PTR2 (Peptide transporter PTR2), Saccharomyces cerevisiae

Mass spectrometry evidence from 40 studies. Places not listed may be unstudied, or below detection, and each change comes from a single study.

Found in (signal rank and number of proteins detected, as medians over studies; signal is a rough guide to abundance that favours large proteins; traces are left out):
cultured cells	rank 1700 of 3900 (22 studies, middle half 970 to 1900)

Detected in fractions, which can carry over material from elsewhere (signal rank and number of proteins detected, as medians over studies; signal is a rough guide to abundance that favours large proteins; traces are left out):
cultured cells, mitochondria	rank 570 of 2800 (1 study)
cultured cells, nucleus	rank 740 of 3400 (1 study)
cultured cells, insoluble fraction	rank 860 of 3300 (1 study)
cultured cells, carbonate-washed membranes	rank 840 of 2900 (1 study)
cultured cells, chromatin	rank 1200 of 4000 (1 study)

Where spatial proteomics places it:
plasma membrane	yeast cells

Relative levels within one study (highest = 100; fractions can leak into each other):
fractions of cultured cells: ER membranes, Rtn1 immunoisolation 100, carbonate-washed membranes 58, crude membranes 22, whole 6
fractions of cultured cells: 12,000 g pellet 100, 6,000 g pellet 72, 24,000 g pellet 63, 3,000 g pellet 55, down to 78,000 g pellet 6

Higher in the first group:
nitrogen limitation (C/N 30) vs carbon limitation [Saccharomyces cerevisiae chemostat cultures at dilution rate 0.2 per hour]: 15× (n=2)
nitrogen limitation (C/N 50) vs carbon limitation [Saccharomyces cerevisiae chemostat cultures at dilution rate 0.2 per hour]: 10× (n=2)
nitrogen limitation (C/N 115) vs carbon limitation [Saccharomyces cerevisiae chemostat cultures at dilution rate 0.2 per hour]: 7.3× (n=2)
strain YSy764 vs wild-type BY4741, both in SC medium [Saccharomyces cerevisiae cells]: 2.4× (n=3)

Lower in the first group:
tunicamycin (4 h) vs untreated [wild-type Saccharomyces cerevisiae cells grown in SCD medium]: quantified only in WT untreated (n=4)
Zeocin vs untreated, in wild-type cells [chromatin fraction of alpha-factor G1-arrested Saccharomyces cerevisiae cells]: 1.7× (n=3)
42 °C for 60 min vs 25 °C, wild type [Saccharomyces cerevisiae cells]: 3.5× (n=3)
37 °C for 60 min vs 25 °C, Hsf1-depleted Msn2/4-deleted cells [Saccharomyces cerevisiae cells]: 1.8× (n=3)
desiccated and rehydrated soluble fraction vs total lysate [clarified lysate of Saccharomyces cerevisiae BY4742 cells from log-phase culture]: 2.2× (n=3)
2 ug/ml tunicamycin (3 h) vs untreated [whole-cell homogenate of Saccharomyces cerevisiae (strain SSY122) cells grown in SCD medium]: quantified only in untreated (n=3)
PSD1 overexpression import stress vs no stress [whole-cell lysates of W303 yeast expressing V5-Pdr3]: 2× (n=3)
prior heat shock vs no heat shock, 1 h glucose starvation [haploid Saccharomyces cerevisiae cells grown in SCD medium]: 2× (n=4)
prior heat shock vs no heat shock, 1 h glucose starvation with antimycin A [haploid Saccharomyces cerevisiae cells grown in SCD medium]: 2.6× (n=4)
prior heat shock vs no heat shock, 20 h glucose starvation with antimycin A [haploid Saccharomyces cerevisiae cells grown in SCD medium]: 2.1× (n=4)

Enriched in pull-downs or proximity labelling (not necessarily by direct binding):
ALFA-tagged Lcb1 pull-down vs untagged control pull-down [anti-ALFA pull-downs from Saccharomyces cerevisiae cells]: 2.1× (n=3)
microcystin-LR beads (rapamycin-treated cells) vs empty beads [pull-downs from Saccharomyces cerevisiae cell lysates]: 5.4× (n=3)
Phb2-FLAG pull-down vs untagged wild-type control, LDS elution [anti-FLAG pull-downs from lysed mitochondria of Saccharomyces cerevisiae]: 3.4× (n=3)

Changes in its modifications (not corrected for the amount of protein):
S39 phosphorylation (P32901): rapamycin for 1 h vs untreated, in npr1 deletion cells [Saccharomyces cerevisiae cells grown in synthetic dextrose complete medium]: 2.6× higher (n=3)
S39 phosphorylation (P32901): heat shock vs exponential growth, both untreated [Saccharomyces cerevisiae cells grown in SD medium]: 2.1× higher (n=3)
S45 phosphorylation (P32901): rim15 deletion vs wild type, both treated with rapamycin for 1 h [Saccharomyces cerevisiae cells grown in synthetic dextrose complete medium]: 3.1× lower (n=3)
S45 phosphorylation (P32901): rapamycin for 1 h vs untreated, in npr1 deletion cells [Saccharomyces cerevisiae cells grown in synthetic dextrose complete medium]: 1.7× higher (n=3)
S45 phosphorylation (P32901): heat shock vs exponential growth, both untreated [Saccharomyces cerevisiae cells grown in SD medium]: quantified only in exponential untreated (n=3)
S45 phosphorylation (P32901): starvation vs exponential growth [Saccharomyces cerevisiae BY4741 cells]: quantified only in Exponential (n=2)
S52 phosphorylation (P32901): rapamycin for 1 h vs untreated, in npr1 deletion cells [Saccharomyces cerevisiae cells grown in synthetic dextrose complete medium]: 3.1× higher (n=3)
S52 phosphorylation (P32901): nitrogen starvation vs exponential growth, wild type [Saccharomyces cerevisiae wild-type cells grown in synthetic dextrose complete medium]: 2× higher (n=6)
S594 phosphorylation (P32901): rapamycin for 1 h vs untreated, in npr1 deletion cells [Saccharomyces cerevisiae cells grown in synthetic dextrose complete medium]: 2.2× higher (n=3)
S594 phosphorylation (P32901): nitrogen starvation vs exponential growth, wild type [Saccharomyces cerevisiae wild-type cells grown in synthetic dextrose complete medium]: 1.6× higher (n=6)
S597 phosphorylation (P32901): rapamycin for 1 h vs untreated, in npr1 deletion cells [Saccharomyces cerevisiae cells grown in synthetic dextrose complete medium]: 1.8× higher (n=3)
S597 phosphorylation (P32901): nitrogen starvation vs exponential growth, wild type [Saccharomyces cerevisiae wild-type cells grown in synthetic dextrose complete medium]: 1.7× higher (n=6)
S6 phosphorylation (P32901): nitrogen starvation vs exponential growth, wild type [Saccharomyces cerevisiae wild-type cells grown in synthetic dextrose complete medium]: 1.7× higher (n=6)
S9 phosphorylation (P32901): rim15 deletion vs wild type, both treated with rapamycin for 1 h [Saccharomyces cerevisiae cells grown in synthetic dextrose complete medium]: 3.2× lower (n=3)
S9 phosphorylation (P32901): nitrogen starvation vs exponential growth, wild type [Saccharomyces cerevisiae wild-type cells grown in synthetic dextrose complete medium]: 1.7× higher (n=6)
T598 phosphorylation (P32901): rim15 deletion vs wild type, both treated with rapamycin for 1 h [Saccharomyces cerevisiae cells grown in synthetic dextrose complete medium]: 3.4× lower (n=3)
T598 phosphorylation (P32901): rapamycin for 1 h vs untreated, in npr1 deletion cells [Saccharomyces cerevisiae cells grown in synthetic dextrose complete medium]: 1.6× higher (n=3)
Y601 phosphorylation (P32901): rim15 deletion vs wild type, both treated with rapamycin for 1 h [Saccharomyces cerevisiae cells grown in synthetic dextrose complete medium]: 4.3× lower (n=3)
Y601 phosphorylation (P32901): rapamycin for 1 h vs untreated, in npr1 deletion cells [Saccharomyces cerevisiae cells grown in synthetic dextrose complete medium]: 1.7× higher (n=3)